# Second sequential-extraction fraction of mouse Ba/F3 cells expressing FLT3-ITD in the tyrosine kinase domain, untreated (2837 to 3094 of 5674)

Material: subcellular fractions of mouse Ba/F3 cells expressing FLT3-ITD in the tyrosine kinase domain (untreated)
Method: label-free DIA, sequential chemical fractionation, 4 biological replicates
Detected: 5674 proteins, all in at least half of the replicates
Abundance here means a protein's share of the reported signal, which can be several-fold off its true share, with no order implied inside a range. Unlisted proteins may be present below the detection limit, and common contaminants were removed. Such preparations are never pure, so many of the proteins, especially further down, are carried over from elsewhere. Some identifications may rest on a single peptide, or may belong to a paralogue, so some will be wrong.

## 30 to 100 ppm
gene	protein_name
Aff3	AF4/FMR2 family member 3
Akr1a1	Aldo-keto reductase family 1 member A1
Alyref2	Aly/REF export factor 2
Ap1s3	AP-1 complex subunit sigma-3
Atp6v1c1	V-type proton ATPase subunit C 1
Bub1	Mitotic checkpoint serine/threonine-protein kinase BUB1
Carm1	Histone-arginine methyltransferase CARM1
Ccz1	Vacuolar fusion protein CCZ1 homolog
Cdca2	Cell division cycle-associated protein 2
Coil	Coilin
Cuta	Protein CutA
Dhx29	ATP-dependent RNA helicase DHX29
Dnaja3	DnaJ homolog subfamily A member 3, mitochondrial
Eya3	Protein phosphatase EYA3
Fbxl6	F-box/LRR-repeat protein 6
Fcer1g	High affinity immunoglobulin epsilon receptor subunit gamma
Fhl3	Four and a half LIM domains protein 3
Foxo3	Forkhead box protein O3
Fryl	
Gm6133	
Gpatch1	G patch domain-containing protein 1
Hmox1	Heme oxygenase 1
Hnrnph3	
Homer1	Homer protein homolog 1
Hspbp1	Hsp70-binding protein 1
Iah1	Isoamyl acetate-hydrolyzing esterase 1 homolog
Iars2	Isoleucine--tRNA ligase, mitochondrial
Ice2	Little elongation complex subunit 2
Ing1	Inhibitor of growth protein 1
Kansl3	KAT8 regulatory NSL complex subunit 3
Kdelc1	
Krit1	Krev interaction trapped protein 1
Lamtor2	Ragulator complex protein LAMTOR2
Lipt2	Octanoyl-[acyl-carrier-protein]:protein N-octanoyltransferase LIPT2, mitochondrial
Lrrc57	Leucine-rich repeat-containing protein 57
Manba	Beta-mannosidase
N4bp2	
Ngly1	Peptide-N(4)-(N-acetyl-beta-glucosaminyl)asparagine amidase
Nob1	RNA-binding protein NOB1
Nop14	Nucleolar protein 14
Patl1	Protein PAT1 homolog 1
Pdrg1	p53 and DNA damage-regulated protein 1
Pgm2	Phosphopentomutase
Pik3c3	Phosphatidylinositol 3-kinase catalytic subunit type 3
Pkn1	Serine/threonine-protein kinase N1
Psmd9	26S proteasome non-ATPase regulatory subunit 9
Pus10	tRNA pseudouridine synthase Pus10
R3hcc1l	Coiled-coil domain-containing protein R3HCC1L
Rab3gap1	Rab3 GTPase-activating protein catalytic subunit
Rbl1	Retinoblastoma-like protein 1
Rbm47	RNA-binding protein 47
Ric8b	Chaperone Ric-8B
Sdf4	45 kDa calcium-binding protein
Setx	Probable helicase senataxin
Snx8	Sorting nexin-8
Spryd4	SPRY domain-containing protein 4
Stat3	Signal transducer and activator of transcription 3
Stat5b	Signal transducer and activator of transcription 5B
Sumf2	Inactive C-alpha-formylglycine-generating enzyme 2
Szt2	KICSTOR complex protein SZT2
Taf3	Transcription initiation factor TFIID subunit 3
Thop1	Thimet oligopeptidase
Tmed8	Protein TMED8
Tmem87a	Transmembrane protein 87A
Tom1l1	TOM1-like protein 1
Tut4	Terminal uridylyltransferase 4
Txlng	Gamma-taxilin
Uba6	Ubiquitin-like modifier-activating enzyme 6
Ubl4a	Ubiquitin-like protein 4A
Uri1	Unconventional prefoldin RPB5 interactor
Xpo7	Exportin-7

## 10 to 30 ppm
symbol	name
Aacs	Acetoacetyl-CoA synthetase
Abcf3	ATP-binding cassette sub-family F member 3
Acsl1	Long-chain-fatty-acid--CoA ligase 1
Actr3b	Actin-related protein 3B
Actr5	Actin-related protein 5
Aff4	AF4/FMR2 family member 4
Afg3l2	Mitochondrial inner membrane m-AAA protease component AFG3L2
Ammecr1	Nuclear protein AMMECR1
Ankhd1	
Apobr	Apolipoprotein B receptor
Arl6ip5	PRA1 family protein 3
Ascc2	Activating signal cointegrator 1 complex subunit 2
Asf1a	Histone chaperone ASF1A
Atxn7l3b	Ataxin-7-like protein 3B
B2m	Beta-2-microglobulin
B4galnt1	Beta-1,4 N-acetylgalactosaminyltransferase 1
Bend3	BEN domain-containing protein 3
Borcs5	BLOC-1-related complex subunit 5
Brap	BRCA1-associated protein
Ccnl2	Cyclin-L2
Cdk8	Cyclin-dependent kinase 8
Cdyl	Chromodomain Y-like protein
Cebpe	CCAAT/enhancer-binding protein epsilon
Cenpe	Centromere-associated protein E
Ciao2b	Cytosolic iron-sulfur assembly component 2B
Ciapin1	Anamorsin
Ckap2	Cytoskeleton-associated protein 2
Clybl	Citramalyl-CoA lyase, mitochondrial
Cnih4	Protein cornichon homolog 4
Cnot11	CCR4-NOT transcription complex subunit 11
Cops7b	COP9 signalosome complex subunit 7b
Cpne1	Copine-1
Cpox	Oxygen-dependent coproporphyrinogen-III oxidase, mitochondrial
Crk	Adapter molecule crk
Csf2rb	Cytokine receptor common subunit beta
Cst3	Cystatin-C
Dcaf1	DDB1- and CUL4-associated factor 1
Ddx19a	ATP-dependent RNA helicase DDX19A
Dhx33	ATP-dependent RNA helicase DHX33
Dimt1	Dimethyladenosine transferase
Dnajc6	Auxilin
Dnpep	Aspartyl aminopeptidase
Dync1li2	Cytoplasmic dynein 1 light intermediate chain 2
Eipr1	EARP and GARP complex-interacting protein 1
Emd	Emerin
Ensa	Alpha-endosulfine
Epdr1	Mammalian ependymin-related protein 1
Exoc6b	Exocyst complex component 6B
Fam111a	Serine protease FAM111A
Foxm1	Forkhead box protein M1
Foxp4	Forkhead box protein P4
Gapvd1	GTPase-activating protein and VPS9 domain-containing protein 1
Gas2l3	GAS2-like protein 3
Gba	
Gdi1	Rab GDP dissociation inhibitor alpha
Gmppb	Mannose-1-phosphate guanylyltransferase catalytic subunit beta
Gpalpp1	GPALPP motifs-containing protein 1
Gpatch8	G patch domain-containing protein 8
Gpd1l	Glycerol-3-phosphate dehydrogenase 1-like protein
Grpel1	GrpE protein homolog 1, mitochondrial
Haus1	HAUS augmin-like complex subunit 1
Helb	DNA helicase B
Hikeshi	Protein Hikeshi
Hsd17b12	Very-long-chain 3-oxoacyl-CoA reductase
Hspa2	Heat shock-related 70 kDa protein 2
Idi1	Isopentenyl-diphosphate Delta-isomerase 1
Ifrd2	Interferon-related developmental regulator 2
Il16	Pro-interleukin-16
Imp4	U3 small nucleolar ribonucleoprotein protein IMP4
Itgae	Integrin alpha-E
Jade2	E3 ubiquitin-protein ligase Jade-2
Jpt1	Jupiter microtubule associated homolog 1
Kat14	Cysteine-rich protein 2-binding protein
Kdm2b	Lysine-specific demethylase 2B
Kif20a	Kinesin-like protein KIF20A
Knop1	Lysine-rich nucleolar protein 1
Knstrn	Small kinetochore-associated protein
Lancl2	LanC-like protein 2
Lrba	Lipopolysaccharide-responsive and beige-like anchor protein
Lypla1	Acyl-protein thioesterase 1
Map1a	Microtubule-associated protein 1A
Map7d1	MAP7 domain-containing protein 1
Mcl1	Induced myeloid leukemia cell differentiation protein Mcl-1 homolog
Mcm10	Protein MCM10 homolog
Med29	Mediator of RNA polymerase II transcription subunit 29
Med31	Mediator of RNA polymerase II transcription subunit 31
Mier1	Mesoderm induction early response protein 1
Mogs	Mannosyl-oligosaccharide glucosidase
Mphosph6	M-phase phosphoprotein 6
Mpp1	55 kDa erythrocyte membrane protein
Mrpl23	Large ribosomal subunit protein uL23m
Mtmr12	Myotubularin-related protein 12
Mxi1	Max-interacting protein 1
Myh7b	Myosin-7B
Nfatc3	Nuclear factor of activated T-cells, cytoplasmic 3
Nfrkb	Nuclear factor related to kappa-B-binding protein
Nkapd1	
Nol7	U3 small nucleolar RNA-associated protein NOL7
Nop10	H/ACA ribonucleoprotein complex subunit 3
Nt5c2	Cytosolic purine 5'-nucleotidase
Nudcd1	NudC domain-containing protein 1
Nup188	Nucleoporin NUP188
Nxn	Nucleoredoxin
Nxt1	NTF2-related export protein 1
Osgep	tRNA N6-adenosine threonylcarbamoyltransferase
Pafah1b2	Platelet-activating factor acetylhydrolase IB subunit alpha2
Paxip1	PAX-interacting protein 1
Pcgf6	Polycomb group RING finger protein 6
Pde6d	Retinal rod rhodopsin-sensitive cGMP 3',5'-cyclic phosphodiesterase subunit delta
Pdpk1	3-phosphoinositide-dependent protein kinase 1
Pgghg	Protein-glucosylgalactosylhydroxylysine glucosidase
Pik3r1	Phosphatidylinositol 3-kinase regulatory subunit alpha
Pla2g16	
Pole2	DNA polymerase epsilon subunit 2
Ppp5c	Serine/threonine-protein phosphatase 5
Ppt1	Palmitoyl-protein thioesterase 1
Prkacb	cAMP-dependent protein kinase catalytic subunit beta
Prkar1a	cAMP-dependent protein kinase type I-alpha regulatory subunit
Prkcd	Protein kinase C delta type
Prorsd1	Prolyl-tRNA synthetase associated domain-containing protein 1
Prps2	Ribose-phosphate pyrophosphokinase 2
Prr12	Proline-rich protein 12
Psmb5	Proteasome subunit beta type-5
Psmf1	Proteasome inhibitor PI31 subunit
Rap1gds1	Rap1 GTPase-GDP dissociation stimulator 1
Rasa1	
Rbm28	RNA-binding protein 28
Rbms1	RNA-binding motif, single-stranded-interacting protein 1
Rbmx2	RNA-binding motif protein, X-linked 2
Rcsd1	CapZ-interacting protein
Reep5	Receptor expression-enhancing protein 5
Rnf219	
Rnf25	E3 ubiquitin-protein ligase RNF25
Rnf4	E3 ubiquitin-protein ligase RNF4
Rpe	Ribulose-phosphate 3-epimerase
Rras2	Ras-related protein R-Ras2
Saal1	Protein SAAL1
Samm50	Sorting and assembly machinery component 50 homolog
Sash3	SAM and SH3 domain-containing protein 3
Scfd2	Sec1 family domain-containing protein 2
Scyl2	SCY1-like protein 2
Sdcbp	Syntenin-1
Sec61a1	Protein transport protein Sec61 subunit alpha isoform 1
Setdb1	Histone-lysine N-methyltransferase SETDB1
Smad2	Mothers against decapentaplegic homolog 2
Smg6	Telomerase-binding protein EST1A
Smg8	Nonsense-mediated mRNA decay factor SMG8
Smim26	
Smn1	Survival motor neuron protein
Snap29	Synaptosomal-associated protein 29
Sord	Sorbitol dehydrogenase
Sp100	Nuclear autoantigen Sp-100
Sra1	Steroid receptor RNA activator 1
Ssr4	Translocon-associated protein subunit delta
Stam	Signal transducing adapter molecule 1
Stambpl1	AMSH-like protease
Synj1	Synaptojanin-1
Tacc1	Transforming acidic coiled-coil-containing protein 1
Thap12	52 kDa repressor of the inhibitor of the protein kinase
Ticrr	Treslin
Tmed4	Transmembrane emp24 domain-containing protein 4
Tmem123	Porimin
Trappc12	Trafficking protein particle complex subunit 12
Trip10	Cdc42-interacting protein 4
Trpv4	Transient receptor potential cation channel subfamily V member 4
Trub2	Pseudouridylate synthase TRUB2, mitochondrial
Ttll12	Tubulin--tyrosine ligase-like protein 12
Tubgcp3	Gamma-tubulin complex component 3
Tubgcp4	Gamma-tubulin complex component 4
Txndc17	Thioredoxin domain-containing protein 17
Ube4b	Ubiquitin conjugation factor E4 B
Ubxn2b	UBX domain-containing protein 2B
Ugp2	UTP--glucose-1-phosphate uridylyltransferase
Usp8	Ubiquitin carboxyl-terminal hydrolase 8
Vamp4	Vesicle-associated membrane protein 4
Vapb	Vesicle-associated membrane protein-associated protein B
Vbp1	Prefoldin subunit 3
Vps13a	Intermembrane lipid transfer protein VPS13A
Vps51	Vacuolar protein sorting-associated protein 51 homolog
Wdr26	WD repeat-containing protein 26
Wdr45	WD repeat domain phosphoinositide-interacting protein 4
Wrnip1	ATPase WRNIP1
Wwp2	NEDD4-like E3 ubiquitin-protein ligase WWP2
Zc3h7a	
Zfp512b	Zinc finger protein 512B
Zfp654	
Zmynd8	